# pdhB, Putative pyruvate dehydrogenase E1 component, beta subunit, Pseudomonas aeruginosa [A0A0H2ZD18]

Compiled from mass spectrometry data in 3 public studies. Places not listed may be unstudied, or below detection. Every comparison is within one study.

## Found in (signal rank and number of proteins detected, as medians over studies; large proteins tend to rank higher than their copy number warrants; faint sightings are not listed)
pellicle biofilm [rank 660 of 1800 (1 study)]
cultured cells [rank 1400 of 3500 (2 studies, 1000 to 1800)]

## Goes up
Pseudomonas aeruginosa UCBPP-PA14 cells in MOPS minimal medium; 24 h carbon starvation (after nitrogen starvation) vs 48 h nitrogen starvation: 1.7x (n=4)

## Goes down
Pseudomonas aeruginosa UCBPP-PA14 cells in MOPS minimal medium; nutrient-replete growth vs 48 h nitrogen starvation: 13x (n=4)